**Small ribosomal subunit protein bS16 (rpsP) in Vibrio cholerae**

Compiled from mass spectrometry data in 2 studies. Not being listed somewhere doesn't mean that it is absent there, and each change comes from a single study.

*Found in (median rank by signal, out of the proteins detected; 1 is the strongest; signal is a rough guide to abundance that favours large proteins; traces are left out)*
- cultured cells	no. 220 of 2200 (1 study)

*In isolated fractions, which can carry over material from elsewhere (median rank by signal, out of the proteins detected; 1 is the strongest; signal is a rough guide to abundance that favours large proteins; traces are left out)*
- cultured cells, membranes	no. 450 of 1700 (1 study)

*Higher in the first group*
- luxO and hapR double knockout vs luxO knockout [Vibrio cholerae cells]: 1.4-fold (n=4)

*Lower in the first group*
- rpoN knockout vs wild type [Vibrio cholerae cells]: 1.4-fold (n=4)
- luxO knockout vs wild type [Vibrio cholerae cells]: 1.3-fold (n=4)
- hapR complemented vs parent strain [Vibrio cholerae N16961 cells]: 1.3-fold (n=4)